== Proteome of mock-infected porcine monocyte-derived macrophages (rows 1–186 of 373) ==

CD172a-positive monocytes were isolated from the blood of a domestic pig and differentiated into macrophages in culture. These cells were mock-infected and lysed whole 24 h later. They served as uninfected controls for infection with African swine fever virus, whose natural target cell is the macrophage.

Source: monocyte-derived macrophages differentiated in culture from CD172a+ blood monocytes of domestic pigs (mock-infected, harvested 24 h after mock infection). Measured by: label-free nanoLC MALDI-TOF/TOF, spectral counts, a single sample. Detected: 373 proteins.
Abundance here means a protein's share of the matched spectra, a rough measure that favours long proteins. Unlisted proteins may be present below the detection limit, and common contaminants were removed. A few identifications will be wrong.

ENSSSCP00000028087 (ENSSSCG00000028355 actin gamma 1 - NCBI gene 397653): 1.3%; ENSSSCP00000031624 (ENSSSCG00000011033 vimentin - NCBI gene 100522394): 1.3%; ENSSSCP00000023127 (ENSSSCG00000022659 clathrin heavy chain - NCBI gene 100271929): 1.1%; ENSSSCP00000033222 (ENSSSCG00000033299 filamin A - NCBI gene 733585): 1.1%; ENSSSCP00000016063 (ENSSSCG00000015140 heat shock protein family A (Hsp70) member 8 - NCBI gene 100511890): 0.88%; ENSSSCP00000005064.SP (ENSSSCG00000004700 protein disulfide isomerase family A member 3 - NCBI gene 100156204): 0.85%; ENSSSCP00000005711 (ENSSSCG00000005317 talin 1 - NCBI gene 100157220): 0.85%; ENSSSCP00000049773 (ENSSSCG00000039094 plectin - NCBI gene 110260403): 0.82%; ENSSSCP00000000149 (ENSSSCG00000000145 myosin heavy chain 9 - NCBI gene 396904): 0.82%; ENSSSCP00000024473 (ENSSSCG00000022343 enolase 1 - NCBI gene 100738870): 0.82%; ENSSSCP00000000432 (ENSSSCG00000000405 ATP synthase F1 subunit beta - NCBI gene 100157156): 0.78%; ENSSSCP00000030183 (ENSSSCG00000024310 coagulation factor XIII A chain - NCBI gene 100153504): 0.78%; ENSSSCP00000044358 (ENSSSCG00000012365 moesin - NCBI gene 494458): 0.68%; ENSSSCP00000001076 (ENSSSCG00000001379 tubulin beta class I - NCBI gene 733686): 0.68%; ENSSSCP00000010045 (ENSSSCG00000009412 lymphocyte cytosolic protein 1 - NCBI gene 100156254): 0.68%; ENSSSCP00000055982 (ENSSSCG00000005601 heat shock protein family A (Hsp70) member 5 - NCBI gene 407060): 0.65%; ENSSSCP00000039887 (ENSSSCG00000037929 histone cluster 1 H2B family member j - HGNC:4761): 0.61%; ENSSSCP00000009706 (ENSSSCG00000009097 annexin A5 - NCBI gene 100521982): 0.61%; ENSSSCP00000001081 (ENSSSCG00000001011 serpin family B member 1 - NCBI gene 100155145): 0.61%; ENSSSCP00000037737 (ENSSSCG00000025675 eukaryotic translation elongation factor 2 - NCBI gene 100624328): 0.58%; ENSSSCP00000002743 (ENSSSCG00000002535 heat shock protein 90 alpha family class A member 1 - NCBI gene 397028): 0.54%; ENSSSCP00000029386 (ENSSSCG00000026806 DExH-box helicase 9 - NCBI gene 100514066): 0.54%; ENSSSCP00000031185 (ENSSSCG00000036350 heterogeneous nuclear ribonucleoprotein A2/B1 - NCBI gene 100521762): 0.54%; ENSSSCP00000011774 (ENSSSCG00000011038 mannose receptor C-type 1 - NCBI gene 445003): 0.54%; ENSSSCP00000031235 (ENSSSCG00000037508 gelsolin - HGNC:4620): 0.54%; ENSSSCP00000004935 (ENSSSCG00000004578 annexin A2 - NCBI gene 406192): 0.54%; ENSSSCP00000026108 (ENSSSCG00000021408 transketolase - NCBI gene 100127150): 0.54%; ENSSSCP00000035113 (ENSSSCG00000032556 aldolase fructose-bisphosphate A - NCBI gene 110260081): 0.54%; ENSSSCP00000036066 (ENSSSCG00000040793 cathepsin D - NCBI gene 494568): 0.51%.
ENSSSCP00000003687 (ENSSSCG00000003402 phosphogluconate dehydrogenase - NCBI gene 397546): 0.51%; ENSSSCP00000005658 (ENSSSCG00000005267 annexin A1 - NCBI gene 396942): 0.51%; ENSSSCP00000019528 (ENSSSCG00000025108 glucose-6-phosphate dehydrogenase - NCBI gene 100622986): 0.48%; ENSSSCP00000002108 (ENSSSCG00000001930 pyruvate kinase muscle - NCBI gene 100158154): 0.48%; ENSSSCP00000001984 (ENSSSCG00000001814 IQ motif containing GTPase activating protein 1 - NCBI gene 100157656): 0.48%; ENSSSCP00000009582 (ENSSSCG00000008980 scavenger receptor class B member 2 - NCBI gene 414407): 0.44%; TUBA1B (Tubulin alpha-1B chain): 0.44%; ENSSSCP00000021740.SP (ENSSSCG00000026724 phospholipase B domain containing 1 - NCBI gene 100155493): 0.44%; ENSSSCP00000019023 (ENSSSCG00000017957 eukaryotic translation initiation factor 4A1 - NCBI gene 100101929): 0.41%; ENSSSCP00000014590 (ENSSSCG00000013720 mannosidase alpha class 2B member 1 - NCBI gene 100518647): 0.41%; ENSSSCP00000024395 (ENSSSCG00000023666 cathepsin B - NCBI gene 100037961): 0.41%; ENSSSCP00000006950 (ENSSSCG00000006522 glucosylceramidase beta - NCBI gene 449572): 0.41%; ENSSSCP00000000304 (ENSSSCG00000000288 heterogeneous nuclear ribonucleoprotein A1 - NCBI gene 768103): 0.37%; ENSSSCP00000003207 (ENSSSCG00000002965 actinin alpha 4 - NCBI gene 100517284): 0.37%; ENSSSCP00000017574 (ENSSSCG00000016590 staphylococcal nuclease and tudor domain containing 1 - NCBI gene 100521760): 0.37%; ENSSSCP00000031610 (ENSSSCG00000032241 glycoprotein nmb - NCBI gene 100049669): 0.37%; ENSSSCP00000006923 (ENSSSCG00000006496 lamin A/C - NCBI gene 100126859): 0.37%; ENSSSCP00000020000 (ENSSSCG00000033065 histone H4 - NCBI gene 100621389): 0.34%; ENSSSCP00000014202 (ENSSSCG00000013366 lactate dehydrogenase A - NCBI gene 407245): 0.34%; ENSSSCP00000003976 (ENSSSCG00000003672 cyclase associated actin cytoskeleton regulatory protein 1 - NCBI gene 100621359): 0.34%; GAPDH (Glyceraldehyde-3-phosphate dehydrogenase): 0.34%; ENSSSCP00000020994 (ENSSSCG00000028694 ATPase H+ transporting V1 subunit B2 - NCBI gene 106504095): 0.34%; ENSSSCP00000012697 (ENSSSCG00000011916 ATPase H+ transporting V1 subunit A - NCBI gene 445531): 0.34%; ENSSSCP00000002105 (ENSSSCG00000001927 hexosaminidase subunit alpha - NCBI gene 100142664): 0.34%; ENSSSCP00000003753 (ENSSSCG00000003458 EF-hand domain family member D2 - NCBI gene 100520743): 0.34%; ENSSSCP00000013868 (ENSSSCG00000013041 fermitin family member 3 - NCBI gene 100525326): 0.34%; ENSSSCP00000030683 (ENSSSCG00000000423 LDL receptor related protein 1 - NCBI gene 100514839): 0.34%; ENSSSCP00000004854 (ENSSSCG00000004499 ATP synthase F1 subunit alpha - NCBI gene 100157880): 0.34%; ENSSSCP00000053326 (ENSSSCG00000040738 dynein cytoplasmic 1 heavy chain 1 - NCBI gene 100037291): 0.31%.
ENSSSCP00000007918 (ENSSSCG00000007431 cathepsin A - NCBI gene 100156798): 0.31%; ENSSSCP00000026450 (ENSSSCG00000022760 heterogeneous nuclear ribonucleoprotein K - NCBI gene 100622191): 0.31%; ENSSSCP00000008796 (ENSSSCG00000008239 capping actin protein gelsolin like - NCBI gene 100519653): 0.31%; ENSSSCP00000006818 (ENSSSCG00000006395 transgelin 2 - NCBI gene 100515893): 0.31%; ENSSSCP00000004843 (ENSSSCG00000004489 eukaryotic translation elongation factor 1 alpha 1 - NCBI gene 574059): 0.31%; ENSSSCP00000048349 (ENSSSCG00000039745 heme oxygenase 1 - NCBI gene 445512): 0.31%; ENSSSCP00000010111 (ENSSSCG00000009468 potassium channel tetramerization domain containing 12 - HGNC:14678): 0.31%; ENSSSCP00000014135 (ENSSSCG00000013302 catalase - NCBI gene 397568): 0.31%; GPI (Glucose-6-phosphate isomerase): 0.31%; ENSSSCP00000003088 (ENSSSCG00000002868 peptidase D - NCBI gene 100511084): 0.31%; ALDH2 (Aldehyde dehydrogenase, mitochondrial): 0.31%; ENSSSCP00000016029 (ENSSSCG00000015106 hypoxia up-regulated 1 - NCBI gene 100516870): 0.31%; ENSSSCP00000013238 (ENSSSCG00000012440 phosphoglycerate kinase 1 - NCBI gene 407608): 0.31%; ENSSSCP00000005692 (ENSSSCG00000005300 valosin containing protein - NCBI gene 397524): 0.31%; ENSSSCP00000032144 (ENSSSCG00000013421 polypyrimidine tract binding protein 1 - NCBI gene 397461): 0.27%; PPIA (Peptidyl-prolyl cis-trans isomerase A): 0.27%; ENSSSCP00000003417 (ENSSSCG00000003153 ferritin light chain - NCBI gene 397035): 0.27%; ENSSSCP00000005434 (ENSSSCG00000005055 galectin 3 - NCBI gene 100038033): 0.27%; ENSSSCP00000009202.SP (ENSSSCG00000008633 protein disulfide isomerase family A member 6 - NCBI gene 100499564): 0.27%; ENSSSCP00000005241 (ENSSSCG00000004870 carnosine dipeptidase 2 - NCBI gene 100158127): 0.27%; ENSSSCP00000019235 (ENSSSCG00000025109 phospholipase D family member 3 - NCBI gene 100625322): 0.27%; ENSSSCP00000011206 (ENSSSCG00000010517 phosphoglycerate mutase 1 - NCBI gene 100154776): 0.27%; ENSSSCP00000005402 (ENSSSCG00000005024 glycogen phosphorylase L - NCBI gene 100141306): 0.27%; ENSSSCP00000000070 (ENSSSCG00000000064 aconitase 2 - NCBI gene 396999): 0.27%; ENSSSCP00000000730 (ENSSSCG00000000685 triosephosphate isomerase 1 - NCBI gene 100157582): 0.27%; ENSSSCP00000000906 (ENSSSCG00000000849 heat shock protein 90 beta family member 1 - NCBI gene 397191): 0.27%; ENSSSCP00000039090 (ENSSSCG00000039148 prolyl 4-hydroxylase subunit beta - NCBI gene 110255932): 0.27%; ENSSSCP00000025015 (ENSSSCG00000027826 GTPase IMAP family member 4 - NCBI gene 100518347): 0.27%; ENSSSCP00000012195 (ENSSSCG00000011443 stabilin 1 - NCBI gene 100525609): 0.27%.
ENSSSCP00000046549 (ENSSSCG00000014540 ferritin heavy chain 1 - NCBI gene 397030): 0.24%; ENSSSCP00000014615.SP (ENSSSCG00000013746 calreticulin - NCBI gene 100381266): 0.24%; ENSSSCP00000016385 (ENSSSCG00000015453 protein disulfide isomerase family A member 4 - NCBI gene 100522203): 0.24%; ENSSSCP00000035923 (ENSSSCG00000034137 peptidylprolyl isomerase B - NCBI gene 100737887): 0.24%; ENSSSCP00000011877 (ENSSSCG00000011137 GDP dissociation inhibitor 2 - NCBI gene 414427): 0.24%; ENSSSCP00000018967 (ENSSSCG00000017907 profilin 1 - NCBI gene 100512494): 0.24%; ENSSSCP00000007864 (ENSSSCG00000007381 tyrosine 3-monooxygenase/tryptophan 5-monooxygenase activation protein beta - NCBI gene 100153160): 0.24%; ENSSSCP00000049299 (ENSSSCG00000034617 ribosomal protein S27a - NCBI gene 100514637): 0.24%; ENSSSCP00000012378 (ENSSSCG00000011615 RAB7A member RAS oncogene family - NCBI gene 100622795): 0.24%; ENSSSCP00000004229 (ENSSSCG00000003914 peroxiredoxin 1 - NCBI gene 100512476): 0.24%; ENSSSCP00000011596 (ENSSSCG00000010877 heterogeneous nuclear ribonucleoprotein U - HGNC:5048): 0.24%; ENSSSCP00000009575 (ENSSSCG00000008973 N-acylethanolamine acid amidase - NCBI gene 100521735): 0.24%; ENSSSCP00000007807 (ENSSSCG00000028227 ribophorin II - NCBI gene 100154432): 0.24%; ENSSSCP00000005260 (ENSSSCG00000004889 serpin family B member 10 - NCBI gene 100154994): 0.24%; ENSSSCP00000001854 (ENSSSCG00000001701 heat shock protein 90 alpha family class B member 1 - NCBI gene 396742): 0.24%; ENSSSCP00000049224 (ENSSSCG00000008336 annexin A4 - NCBI gene 100312960): 0.24%; ENSSSCP00000039777 (ENSSSCG00000036014 ribosomal protein lateral stalk subunit P0 - NCBI gene 100049695): 0.24%; ENSSSCP00000035994 (ENSSSCG00000038320 P450 (cytochrome) oxidoreductase - NCBI gene 100170114): 0.24%; ENSSSCP00000007453 (ENSSSCG00000006995 N-acylsphingosine amidohydrolase 1 - NCBI gene 100512932): 0.24%; NME2 (Nucleoside diphosphate kinase B): 0.24%; ENSSSCP00000017733 (ENSSSCG00000016743 oxoglutarate dehydrogenase - NCBI gene 100515636): 0.24%; ENSSSCP00000010879 (ENSSSCG00000010203 heterogeneous nuclear ribonucleoprotein F - NCBI gene 100155475): 0.24%; ENSSSCP00000012152 (ENSSSCG00000011399 G protein subunit alpha i2 - NCBI gene 397523): 0.2%; ENSSSCP00000010484 (ENSSSCG00000009821 actin related protein 2/3 complex subunit 3 - NCBI gene 100154518): 0.2%; ENSSSCP00000058334 (ENSSSCG00000032003 glutathione S-transferase P-like - NCBI gene 100739163): 0.2%; ENSSSCP00000025866 (ENSSSCG00000025486 malate dehydrogenase 2 - NCBI gene 397039): 0.2%; ENSSSCP00000044965 (ENSSSCG00000034151 arginyl aminopeptidase - NCBI gene 100524577): 0.2%; ENSSSCP00000027846 (ENSSSCG00000016998 nucleophosmin 1 - NCBI gene 100525313): 0.2%; ENSSSCP00000032808 (ENSSSCG00000036013 trypsinogen - NCBI gene 100302368): 0.2%.
ENSSSCP00000002653 (ENSSSCG00000002452 legumain - NCBI gene 100154477): 0.2%; ENSSSCP00000001238 (ENSSSCG00000032609 histone H2A type 1-like - NCBI gene 100154071): 0.2%; ENSSSCP00000051407 (ENSSSCG00000007278 adenosylhomocysteinase - NCBI gene 497050): 0.2%; ENSSSCP00000021331 (ENSSSCG00000026239 VPS35 retromer complex component - NCBI gene 100623578): 0.2%; ENSSSCP00000032629 (ENSSSCG00000008316 N-acetylglucosamine kinase - NCBI gene 100523729): 0.2%; ENSSSCP00000011056 (ENSSSCG00000010368 glutamate dehydrogenase 1 - NCBI gene 100157162): 0.2%; ENSSSCP00000003790 (ENSSSCG00000003491 aldo-keto reductase family 7 member A2 - NCBI gene 100511331): 0.2%; ENSSSCP00000002026 (ENSSSCG00000001852 isocitrate dehydrogenase (NADP(+)) 2 mitochondrial - NCBI gene 397603): 0.2%; ENSSSCP00000000108 (ENSSSCG00000000104 DEAD-box helicase 17 - NCBI gene 100514347): 0.2%; ENSSSCP00000025647 (ENSSSCG00000030653 glucosidase II alpha subunit - NCBI gene 396938): 0.2%; ENSSSCP00000006473 (ENSSSCG00000006063 poly(A) binding protein cytoplasmic 1 - NCBI gene 100153958): 0.2%; ENSSSCP00000008374 (ENSSSCG00000007845 cytochrome b-c1 complex subunit 2 mitochondrial - NCBI gene 100524613): 0.2%; VDAC2 (Non-selective voltage-gated ion channel VDAC2): 0.2%; ENSSSCP00000004085 (ENSSSCG00000003776 acyl-CoA dehydrogenase medium chain - NCBI gene 397104): 0.2%; ENSSSCP00000012376 (ENSSSCG00000011612 ribophorin I - NCBI gene 397606): 0.2%; ENSSSCP00000024517 (ENSSSCG00000025537 protein tyrosine phosphatase non-receptor type 6 - NCBI gene 100171389): 0.2%; ENSSSCP00000016650 (ENSSSCG00000015710 actin related protein 3 - NCBI gene 396738): 0.2%; ENSSSCP00000015252 (ENSSSCG00000014338 heat shock protein family A (Hsp70) member 9 - NCBI gene 100521183): 0.2%; ENSSSCP00000013421 (ENSSSCG00000012623 solute carrier family 25 member 5 - NCBI gene 100158185): 0.2%; ENSSSCP00000013706 (ENSSSCG00000012890 T cell immune regulator 1 ATPase H+ transporting V0 subunit a3 - NCBI gene 100521769): 0.2%; ENSSSCP00000013057 (ENSSSCG00000012270 ubiquitin like modifier activating enzyme 1 - NCBI gene 100525439): 0.2%; ENSSSCP00000014937 (ENSSSCG00000014048 hexokinase 3 - NCBI gene 100522855): 0.2%; ENSSSCP00000040209 (ENSSSCG00000035147 N-acetyl-alpha-glucosaminidase - HGNC:7632): 0.17%; ENSSSCP00000040219 (ENSSSCG00000032111 ribosomal protein L7 - NCBI gene 414418): 0.17%; ENSSSCP00000037770 (ENSSSCG00000029785 ribosomal protein S9 - NCBI gene 100622613): 0.17%; ENSSSCP00000038653 (ENSSSCG00000035690 splicing factor proline and glutamine rich - NCBI gene 110261143): 0.17%; ENSSSCP00000036991.SP (ENSSSCG00000007754 integrin subunit alpha D - NCBI gene 100626336): 0.17%; ENSSSCP00000036543 (ENSSSCG00000013538 KH-type splicing regulatory protein - NCBI gene 100516780): 0.17%; ENSSSCP00000000399 (ENSSSCG00000000379 extended synaptotagmin 1 - NCBI gene 100519485): 0.17%.
ENSSSCP00000033657 (ENSSSCG00000035904 ribosomal protein L7a - NCBI gene 110255317): 0.17%; ENSSSCP00000036353 (ENSSSCG00000035195 histamine N-methyltransferase - NCBI gene 100624677): 0.17%; ENSSSCP00000036359 (ENSSSCG00000008358 actin related protein 2 - NCBI gene 100174962): 0.17%; ENSSSCP00000001659 (ENSSSCG00000001528 ribosomal protein S10 - NCBI gene 100155444): 0.17%; ENSSSCP00000003997 (ENSSSCG00000003691 myosin regulatory light chain 12B - NCBI gene 414399): 0.17%; ENSSSCP00000008265 (ENSSSCG00000007739 glucuronidase beta - NCBI gene 100144519): 0.17%; ENSSSCP00000009000 (ENSSSCG00000008433 calmodulin 2 - NCBI gene 100522926): 0.17%; ENSSSCP00000014877 (ENSSSCG00000013992 ADP ribosylation factor 1 - NCBI gene 100301914): 0.17%; ENSSSCP00000018672 (ENSSSCG00000017617 serine carboxypeptidase 1 - NCBI gene 100526072): 0.17%; FABP4 (Fatty acid-binding protein, adipocyte): 0.17%; ENSSSCP00000046854 (ENSSSCG00000032397 lamin B receptor - NCBI gene 110255643): 0.17%; CFL1 (Cofilin-1): 0.17%; ENSSSCP00000050484 (ENSSSCG00000036639 stomatin - NCBI gene 100627513): 0.17%; CTSH (Pro-cathepsin H): 0.17%; ENSSSCP00000025968 (ENSSSCG00000030149 calpain small subunit 1 - NCBI gene 397587): 0.17%; ENSSSCP00000034087 (ENSSSCG00000033854 galectin 1 - NCBI gene 414915): 0.17%; ENSSSCP00000033480 (ENSSSCG00000010081 mitogen-activated protein kinase 1 - NCBI gene 100153927): 0.17%; ENSSSCP00000049215 (ENSSSCG00000036673 palmitoyl-protein thioesterase 1 - NCBI gene 100517533): 0.17%; ENSSSCP00000022897 (ENSSSCG00000028197 phosphofructokinase liver type - NCBI gene 100621757): 0.17%; ENSSSCP00000008483 (ENSSSCG00000007944 mitochondrial import inner membrane translocase subunit TIM16 - NCBI gene 100513346): 0.17%; ENSSSCP00000003805 (ENSSSCG00000003505 dolichyl-diphosphooligosaccharide--protein glycosyltransferase non-catalytic subunit - NCBI gene 397385): 0.17%; ENSSSCP00000002938 (ENSSSCG00000002723 alanyl-tRNA synthetase - NCBI gene 100525399): 0.17%; DDX39B (Spliceosome RNA helicase DDX39B): 0.17%; ENSSSCP00000000949 (ENSSSCG00000000886 solute carrier family 25 member 3 - NCBI gene 100302698): 0.17%; ENSSSCP00000000897 (ENSSSCG00000000843 thioredoxin reductase 1 - NCBI gene 396681): 0.17%; ENSSSCP00000020540 (ENSSSCG00000029256 aldo-keto reductase family 1 member A1 - NCBI gene 396924): 0.17%; ENSSSCP00000004374 (ENSSSCG00000004048 t-complex 1 - NCBI gene 100153485): 0.17%; ENSSSCP00000005379 (ENSSSCG00000005001 ribosomal protein L10 like - NCBI gene 100514266): 0.17%; ENSSSCP00000007088 (ENSSSCG00000006648 cathepsin S - NCBI gene 100153090): 0.17%.
ENSSSCP00000007190 (ENSSSCG00000006740 ATPase Na+/K+ transporting subunit alpha 1 - NCBI gene 397481): 0.17%; ENSSSCP00000007226 (ENSSSCG00000006775 capping actin protein of muscle Z-line subunit alpha 1 - NCBI gene 100037957): 0.17%; ENSSSCP00000007354 (ENSSSCG00000006899 ribosomal protein L5 - NCBI gene 100135671): 0.17%; ENSSSCP00000008146 (ENSSSCG00000007625 actin related protein 2/3 complex subunit 1B - NCBI gene 100174964): 0.17%; ENSSSCP00000006989 (ENSSSCG00000006556 tropomyosin 3 - NCBI gene 414388): 0.17%; ENSSSCP00000010514 (ENSSSCG00000009851 phosphatidylethanolamine binding protein 1 - NCBI gene 100518336): 0.17%; ENSSSCP00000013730 (ENSSSCG00000012913 protein phosphatase 1 catalytic subunit alpha - NCBI gene 733611): 0.17%; ENSSSCP00000017147 (ENSSSCG00000016185 actin related protein 2/3 complex subunit 2 - NCBI gene 100153175): 0.17%; ENSSSCP00000014965 (ENSSSCG00000014073 hexosaminidase subunit beta - NCBI gene 396958): 0.17%; ENSSSCP00000014907 (ENSSSCG00000014020 calnexin - NCBI gene 100519184): 0.17%; ENSSSCP00000014220 (ENSSSCG00000013381 ribosomal protein S13 - NCBI gene 100513520): 0.17%; ENSSSCP00000011017 (ENSSSCG00000010331 annexin A11 - NCBI gene 100156481): 0.17%.

Macrophage and lysosomal proteins rank high alongside cytoskeletal and glycolytic proteins. These include coagulation factor XIII A chain, the mannose receptor, cathepsins B and D, glycoprotein nmb, scavenger receptor class B member 2 and glucosylceramidase. The cells come from a single animal.